# Plasmodium falciparum PF3D7_0319700 (ABC transporter I family member 1, putative)

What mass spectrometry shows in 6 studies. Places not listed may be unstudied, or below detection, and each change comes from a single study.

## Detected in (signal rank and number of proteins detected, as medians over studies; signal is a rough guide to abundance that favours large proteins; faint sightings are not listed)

gametocytes; #950 of 4300 (1 study)
cultured cells (Plasmodium falciparum with Homo sapiens); #1200 of 2500 (1 study)
cultured cells; #1700 of 3800 (2 studies, 1200 to 2200)
stage V gametocytes; #1500 of 2300 (1 study)
asexual blood stage (Plasmodium falciparum with Homo sapiens); #2800 of 5900 (1 study)

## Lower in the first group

GD1 knockout vs wild type, day 5, in Plasmodium falciparum gametocytes in cultured human red blood cells: 1.6× (n=5)

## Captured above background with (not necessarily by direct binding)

BDP2-HA pull-down vs control beads, in anti-HA pull-downs from nuclear extract of mixed-stage asexual Plasmodium falciparum 3D7 parasites: 9.2× (n=4)